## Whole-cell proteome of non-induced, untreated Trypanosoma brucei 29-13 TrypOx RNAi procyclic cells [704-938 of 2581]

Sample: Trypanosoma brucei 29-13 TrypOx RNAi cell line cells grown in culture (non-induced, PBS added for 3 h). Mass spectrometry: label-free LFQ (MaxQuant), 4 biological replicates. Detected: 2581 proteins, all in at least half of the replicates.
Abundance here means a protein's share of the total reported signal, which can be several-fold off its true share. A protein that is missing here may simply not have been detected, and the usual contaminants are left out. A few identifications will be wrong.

rank	gene	protein_name	share (%)	seen_in
704	Tb11.02.0140	Radial spoke head protein 9 homolog	0.016	4/4
705	Tb11.01.2280	2-methoxy-6-polyprenyl-1,4-benzoquinol methylase, mitochondrial	0.016	4/4
706	Tb08.5H5.270	Tyrosyl/methionyl-tRNA synthetase, putative	0.016	4/4
707	Tb06.4M18.600	RNA-editing substrate-binding complex 6 protein domain-containing protein	0.016	4/4
708	Tb10.26.0670	Intraflagellar transport protein 57/55	0.016	4/4
709	Tb11.01.3190	Uncharacterized protein	0.015	4/4
710	Tb08.26N11.110	Uncharacterized protein	0.015	4/4
711	Tb11.55.0013	cysteine desulfurase	0.015	4/4
712	Tb07.21H15.580	Methyltransferase domain-containing protein	0.015	4/4
713	Tb05.45E22.630	Dihydrolipoamide acetyltransferase component of pyruvate dehydrogenase complex	0.015	4/4
714	Tb03.48O8.360	PH domain-containing protein	0.015	4/4
715	Tb04.5D20.720	Cytoplasmic dynein 2 heavy chain 1	0.015	4/4
716	Tb11.01.6590	Zinc finger protein 2	0.015	4/4
717	Tb05.45E22.280	Trypanosoma glutamic acid/alanine-rich protein domain-containing protein	0.015	4/4
718	Tb09.160.0370	Ubiquitin-like domain-containing protein	0.015	4/4
719	Tb10.70.5200	Glucose-6-phosphate 1-dehydrogenase	0.015	4/4
720	Tb03.27F10.710	Proteasome alpha 7 subunit	0.015	4/4
721	Tb11.01.1440	Aminomethyltransferase	0.015	4/4
722	HslU2	ATP-dependent protease ATPase subunit HslU2	0.015	4/4
723	Tb08.28L1.260	Dynein heavy chain, putative	0.015	4/4
724	Tb11.02.3610	RNA-binding protein, putative	0.015	4/4
725	Tb09.211.1470	Uncharacterized protein	0.015	4/4
726	Tb07.30D13.200	Iron/ascorbate oxidoreductase family protein, putative	0.015	4/4
727	PBP1	PAB1-binding protein 1	0.015	4/4
728	Tb05.29K2.440	Trans sialidase, putative	0.015	4/4
729	Tb10.70.0630	Aldehyde dehydrogenase, putative	0.015	4/4
730	Tb04.5E12.910	AP-1 complex subunit gamma	0.015	4/4
731	Tb11.01.4030	Cilia-and flagella-associated protein 96	0.015	4/4
732	Tb09.211.2590	Proteasome subunit beta	0.015	4/4
733	Tb05.1P6.900	Replication Factor A 28 kDa subunit, putative	0.015	4/4
734	Tb05.29K2.810	Prefoldin subunit, putative	0.015	4/4
735	Tb11.02.2040	DNA/RNA-binding protein Alba-like domain-containing protein	0.015	4/4
736	Tb09.160.1560	HEAT repeat-containing protein 1	0.015	4/4
737	Tb07.27E10.390	Deoxyuridine triphosphatase, putative	0.015	4/4
738	Tb11.02.3070	Signal recognition particle 54 kDa protein	0.014	4/4
739	Tb927.5.3830	Dihydroorotate dehydrogenase (fumarate)	0.014	4/4
740	Tb09.211.2330	Ras-related protein Rab-7b	0.014	4/4
741	Tb11.01.2330	MIF4G domain-containing protein	0.014	4/4
742	Tb08.29H22.590	Small GTP-binding protein Rab11	0.014	4/4
743	Tb09.211.4920	Dynein light chain roadblock	0.014	4/4
744	Q57XN4		0.014	4/4
745	TB927.1.4420	ABC transporter, putative	0.014	4/4
746	Tb07.8P12.370	Peptidyl-prolyl cis-trans isomerase	0.014	4/4
747	Tb06.28P18.170	Alkylglycerone-phosphate synthase	0.014	4/4
748	Tb11.01.1790	60S ribosomal protein L29	0.014	4/4
749	25N14.165	Proteasome assembly chaperone 3	0.014	4/4
750	Tb10.389.1730	Protein kinase, putative	0.014	4/4
751	Tb10.70.1560	60S ribosomal protein L24, putative	0.014	4/4
752	ZCH321	RNA-binding protein ZCH321	0.014	4/4
753	Tb10.100.0080	40S ribosomal protein S6	0.014	4/4
754	Tb08.29O4.300	Uncharacterized protein	0.014	4/4
755	Tb07.43M14.200	adenine phosphoribosyltransferase	0.014	4/4
756	Tb03.48O8.730	Uncharacterized protein	0.014	4/4
757	Tb11.02.2490	Enkurin domain-containing protein	0.014	4/4
758	Tb09.160.0770	Nitrilase, putative	0.014	4/4
759	Tb07.28B13.700	Intraflagellar transport protein-like protein	0.014	4/4
760	Tb06.3D8.300	poly(A)-specific ribonuclease	0.014	4/4
761	Tb09.211.1800	Uncharacterized protein	0.014	4/4
762	Tb06.4M18.744	Prefoldin subunit	0.013	4/4
763	Tb07.13M20.790	C3H1-type domain-containing protein	0.013	4/4
764	25N14.45	Probable 26S proteasome regulatory subunit rpn-6.2	0.013	4/4
765	Tb08.29O9.280	MPN domain-containing protein	0.013	4/4
766	Tb08.5H5.140	Ubiquitin-fold modifier 1	0.013	4/4
767	Tb09.160.3110	Mitochondrial processing peptide beta subunit, putative	0.013	4/4
768	Tb05.30H13.600	cytochrome-b5 reductase	0.013	4/4
769	Tb10.70.4155	Large ribosomal subunit protein eL38	0.013	4/4
770	Tb10.61.1590	Intraflagellar transport protein component, putative	0.013	4/4
771	Tb11.01.3740	Coatomer subunit gamma	0.013	4/4
772	Tb11.02.1690	RING-type E3 ubiquitin transferase	0.013	4/4
773	Tb08.12O16.380	Radial spoke protein RSP9	0.013	4/4
774	Tb10.70.5560	CFA20 domain-containing protein	0.013	4/4
775	Tb08.12O16.310	Nucleolar RNA-binding protein, truncated	0.013	4/4
776	Tb10.389.0150	TOG domain-containing protein	0.013	4/4
777	Tb04.3I12.240	Uncharacterized protein	0.013	4/4
778	Tb06.26G9.660	Meiosis-specific nuclear structural protein 1	0.013	4/4
779	Tb04.29M18.730	Flagellar attachment zone protein 1 conserved domain-containing protein	0.013	4/4
780	Tb11.03.0940	Elongation factor, putative	0.013	4/4
781	Tb11.01.5930	HECT-type E3 ubiquitin transferase	0.013	4/4
782	Tb10.61.2670	Nuclear segregation protein	0.013	4/4
783	Tb11.01.7190	NADH-cytochrome b5 reductase	0.013	4/4
784	Tb07.29K4.425	Uncharacterized protein	0.013	4/4
785	Tb07.10C21.320	deoxyribose-phosphate aldolase	0.013	4/4
786	Tb10.61.1750	Kinesin-like protein	0.013	4/4
787	Tb11.02.1220	26S proteasome regulatory subunit 4 homolog	0.013	4/4
788	Tb10.329.0040	ATP-binding cassette protein, putative	0.013	4/4
789	Tb11.02.2210	Protein kinase A regulatory subunit	0.013	4/4
790	Tb04.29M18.870	Protein phosphatase 2C, putative	0.013	4/4
791	Tb09.211.0050	Ubiquitin-conjugating enzyme E2, putative	0.013	4/4
792	Tb09.211.1250	Proteasome subunit alpha type	0.012	4/4
793	Tb09.160.4770	non-specific serine/threonine protein kinase	0.012	4/4
794	Tb04.30O21.180	Ubiquitin carboxyl-terminal hydrolase	0.012	4/4
795	Tb03.27F10.920	Cytochrome P450, putative	0.012	4/4
796	Tb11.01.7325	Ubiquitin-like domain-containing protein	0.012	4/4
797	Tb08.26N11.430	CCR4-NOT transcription complex subunit 11	0.012	4/4
798	Tb06.26G9.330	MORN repeat-containing protein 1	0.012	4/4
799	Tb03.48K5.520	Ubiquitin carboxyl-terminal hydrolase	0.012	4/4
800	Tb06.28F21.350	Peptidase M20/M25/M40, putative	0.012	4/4
801	Tb10.389.1850	3-oxoacyl-[acyl-carrier-protein] reductase	0.012	4/4
802	Tb10.70.4510	Proteasome regulatory non-ATPase subunit 11	0.012	4/4
803	Tb09.211.4330	Xaa-Pro dipeptidase	0.012	4/4
804	Tb09.211.0330	Chaperone protein DNAJ, putative	0.012	4/4
805	Tb08.26A17.60	Uncharacterized protein	0.012	4/4
806	Tb08.28F14.610	Coronin	0.012	4/4
807	Tb09.160.2540	nicotinamidase	0.012	4/4
808	TB927.1.730	NB-ARC domain-containing protein	0.012	4/4
809	Tb10.70.7040	Cell division control protein 2 homolog 1	0.012	4/4
810	Tb04.1H19.870	Thioredoxin, putative	0.012	4/4
811	Tb09.211.1070	C3H1-type domain-containing protein	0.012	4/4
812	Tb11.03.0475	Uncharacterized protein	0.012	4/4
813	Tb06.4M18.580	LRRK2 ARM repeat domain-containing protein	0.012	4/4
814	Tb09.211.2360	Protein kinase A catalytic subunit isoform 2	0.012	4/4
815	Tb11.03.0140	Nucleoporin, putative	0.012	4/4
816	Tb10.61.2630	Protein transport protein Sec13, putative	0.012	4/4
817	Tb11.02.5420	NADPH--hemoprotein reductase	0.012	4/4
818	Tb08.4A8.520	MIF4G domain-containing protein	0.012	4/4
819	Tb10.6k15.0270	Ribosome assembly factor mrt4	0.012	4/4
820	Tb04.3I12.230	Uncharacterized protein	0.012	4/4
821	Tb11.01.3010	Dynein heavy chain, putative	0.012	4/4
822	Tb10.6k15.0580	Proteasome regulatory ATPase subunit 6	0.012	4/4
823	Tb10.70.4500	Uncharacterized protein	0.012	4/4
824	Tb04.1D20.520	Uncharacterized protein	0.012	4/4
825	Tb07.21H15.520	ATPase, putative	0.012	4/4
826	Tb11.01.3320	Trichohyalin, putative	0.012	4/4
827	Tb04.3M17.620	Smr domain-containing protein	0.011	4/4
828	Tb10.70.7330	Adenylate kinase, putative	0.011	4/4
829	Tb11.01.5440	AMMECR1 domain-containing protein	0.011	4/4
830	KYNU	Kynureninase	0.011	4/4
831	Tb09.160.5530	Uncharacterized protein	0.011	4/4
832	Tb10.70.7950	UBL3-like ubiquitin domain-containing protein	0.011	4/4
833	Tb11.01.4621	Calmodulin	0.011	4/4
834	Tb05.26C7.180	Guanine deaminase	0.011	4/4
835	ELO1	Fatty acid elongase 1	0.011	4/4
836	Tb07.22O10.90	Uncharacterized protein	0.011	4/4
837	Tb10.389.0330	UTP--glucose-1-phosphate uridylyltransferase	0.011	4/4
838	30J2.85	Dynein heavy chain, putative	0.011	4/4
839	Tb11.02.5760	C3H1-type domain-containing protein	0.011	4/4
840	KATNA1	Katanin p60 ATPase-containing subunit A1	0.011	4/4
841	Tb10.70.7550	2-oxoisovalerate dehydrogenase subunit alpha	0.011	4/4
842	Tb04.5E12.710	Dynein heavy chain, putative	0.011	4/4
843	Tb03.48O8.610	Uncharacterized protein	0.011	4/4
844	Tb07.2F2.70	Nodulin-like domain-containing protein	0.011	4/4
845	Tb10.389.1170	Plasma membrane ATPase	0.011	4/4
846	Tb08.29O9.160	Probable eukaryotic initiation factor 4A	0.011	4/4
847	Tb09.160.4020	Ubiquitin carboxyl-terminal hydrolase, putative	0.011	4/4
848	Tb09.211.0700	Isopentenyl-diphosphate delta-isomerase, putative	0.011	4/4
849	Tb11.02.1260	Nucleoside diphosphate kinase	0.011	4/4
850	Tb06.3A7.500	Hydroxyacylglutathione hydrolase, putative	0.011	4/4
851	Tb07.26A24.470	Uncharacterized protein	0.011	4/4
852	Tb11.01.8090	Kinetoplast DNA-associated protein, putative	0.011	4/4
853	Tb11.02.4460	RRM domain-containing protein	0.011	4/4
854	Tb09.211.1350	peptidylprolyl isomerase	0.011	4/4
855	Tb07.5F10.180	Uncharacterized protein	0.011	4/4
856	Tb11.02.0780	Squalene monooxygenase	0.011	4/4
857	Tb10.6k15.0255	Uncharacterized protein	0.011	4/4
858	Tb08.29H22.940	MIF4G domain-containing protein	0.011	4/4
859	Tb11.02.3310	Archaic Translocase of outer membrane 14 kDa subunit	0.011	4/4
860	Tb11.01.4520	Prefoldin subunit 2, putative	0.011	4/4
861	Tb10.6k15.1460	Kinetoplast DNA-associated protein, putative	0.011	4/4
862	Tb10.70.2190	Elongation factor G, mitochondrial	0.011	4/4
863	Tb07.13M20.330	Uncharacterized protein	0.011	4/4
864	Tb03.30P12.810	Uncharacterized protein	0.011	4/4
865	Tb10.61.1630	RNA binding protein, putative	0.011	4/4
866	Tb10.70.3190	3-hydroxyacyl-CoA dehydrogenase C-terminal domain-containing protein	0.011	4/4
867	Tb07.5F10.660	Glutathione synthetase	0.011	4/4
868	Tb11.02.4230	Leucine-rich repeat protein (LRRP)	0.011	4/4
869	Tb11.02.2530	Uncharacterized protein	0.011	4/4
870	Tb08.5H5.420	Coatomer subunit delta	0.011	4/4
871	Tb10.6k15.3400	Phytochelatin synthase	0.011	4/4
872	Tb11.03.0335	Prefoldin subunit 4	0.011	4/4
873	Tb10.70.0140	RNA helicase	0.011	4/4
874	Tb07.28B13.420	Uncharacterized protein	0.011	4/4
875	Tb09.211.1150	Uncharacterized protein	0.011	4/4
876	Tb08.29H22.780	Uncharacterized protein	0.01	4/4
877	Tb11.01.7690	Proteasome regulatory non-ATP-ase subunit 7	0.01	4/4
878	Tb03.28C22.970	Elongation factor Ts, mitochondrial	0.01	4/4
879	36E18.25	Coatomer subunit beta'	0.01	4/4
880	TB927.1.3180	40S ribosomal protein S11, putative	0.01	4/4
881	Tb11.55.0026	Isovaleryl-coA dehydrogenase, putative	0.01	4/4
882	Tb11.02.4810	Uncharacterized protein	0.01	4/4
883	Tb08.5H5.480	Uncharacterized protein	0.01	4/4
884	Tb07.8P12.320	40S ribosomal protein S33, putative	0.01	4/4
885	Tb11.52.0008	IF rod domain-containing protein	0.01	4/4
886	28H13.405	Mitochondrial processing peptidase alpha subunit, putative	0.01	4/4
887	28H13.470	GTP binding protein, putative	0.01	4/4
888	Tb11.03.0550	RNA-binding protein, putative	0.01	4/4
889	Tb09.244.2850	Pru domain-containing protein	0.01	4/4
890	Tb10.6k15.3800	Dipeptidyl-peptidase 8-like serine peptidase	0.01	4/4
891	Tb11.02.4250	START domain-containing protein	0.01	4/4
892	Tb06.5F5.940	Uncharacterized protein	0.01	4/4
893	IFT22	Intraflagellar transport protein 22	0.01	4/4
894	TB927.1.2120	Calpain, putative cysteine peptidase, Clan CA, family C2, putative	0.01	4/4
895	Tb10.61.1690	RNA binding protein, putative	0.01	4/4
896	Tb07.22O10.80	Uncharacterized protein	0.01	4/4
897	Tb11.18.0005	Uncharacterized protein	0.01	4/4
898	Tb10.70.2070	Mitogen-activated protein kinase	0.01	4/4
899	Tb11.02.1600	Ubiquitin-like protein, putative	0.01	4/4
900	Tb10.70.2465	Nucleolar protein 10	0.01	3/4
901	Tb03.30P12.1110	Aminopeptidase P1, putative	0.01	4/4
902	Tb03.5L5.760	Tb-292 membrane associated protein	0.01	4/4
903	Tb10.70.5860	CHAT domain-containing protein	0.0099	3/4
904	PIFTC3	Intraflagellar transport protein 56 homolog	0.0099	4/4
905	Tb03.27F10.580	Acyl carrier protein	0.0099	4/4
906	Tb08.12O16.210	Cation-transporting ATPase, putative	0.0098	4/4
907	Tb927.3.5550	Intraflagellar transport protein 27 homolog	0.0098	4/4
908	Tb05.45E22.830	Paraflagellar rod component Par4, putative	0.0098	4/4
909	Tb10.6k15.0690	Uncharacterized protein	0.0098	4/4
910	Tb10.6k15.0460	Chaperone protein DNAJ, putative	0.0098	4/4
911	Tb11.03.0880	WD repeat-containing protein 19	0.0097	4/4
912	Tb09.160.4520	Calmodulin, putative	0.0097	4/4
913	Tb11.01.2740	Fe2OG dioxygenase domain-containing protein	0.0097	4/4
914	Tb07.29K4.340	Nicalin	0.0097	4/4
915	Tb07.29K4.130	Chaperone protein DNAJ, putative	0.0097	4/4
916	TB927.1.4050	Serine/threonine-protein phosphatase	0.0097	4/4
917	Tb10.70.4750	Calcium channel protein, putative	0.0097	4/4
918	Tb10.05.0010	Diphosphomevalonate decarboxylase	0.0097	4/4
919	Tb08.29O9.490	Serine/threonine-protein phosphatase 2A activator	0.0096	4/4
920	Tb10.6k15.1800	Protein kinase domain-containing protein	0.0096	4/4
921	Tb10.70.5050	CS domain-containing protein	0.0096	4/4
922	TB927.1.1380	Serine/threonine protein phosphatase 2a regulatory subunit, putative	0.0095	4/4
923	Tb10.70.0520	Major vault protein, putative	0.0095	4/4
924	Tb10.70.2350	RNA-editing substrate-binding complex 6 protein domain-containing protein	0.0095	4/4
925	Tb10.6k15.2350	Nuclear pore complex protein (NUP155), putative	0.0095	4/4
926	Tb07.22O10.660	Proteasome regulatory ATPase subunit 5	0.0094	4/4
927	Tb10.6k15.2500	AP complex subunit beta	0.0094	4/4
928	Tb04.1D20.120	Cilia- and flagella-associated protein 300	0.0094	3/4
929	Tb03.48K5.740	Uncharacterized protein	0.0094	4/4
930	Tb10.61.0560	RING-type domain-containing protein	0.0093	4/4
931	Tb06.28P18.680	Kinesin-like protein	0.0093	4/4
932	Tb07.10C21.170	protein disulfide-isomerase	0.0093	4/4
933	Tb06.2N9.230	Endosomal trafficking protein RME-8, putative	0.0093	4/4
934	Tb11.01.0680	Leucine-rich repeat protein (LRRP)	0.0093	4/4
935	Tb11.01.6030	Proteasome regulatory non-ATP-ase subunit	0.0093	4/4
936	Tb11.12.0011	Probable eukaryotic initiation factor 4A	0.0093	4/4
937	Tb11.01.0620	Threonylcarbamoyl-AMP synthase	0.0093	4/4
938	Tb10.61.0600	Proteasome regulatory non-ATP-ase subunit 9	0.0093	4/4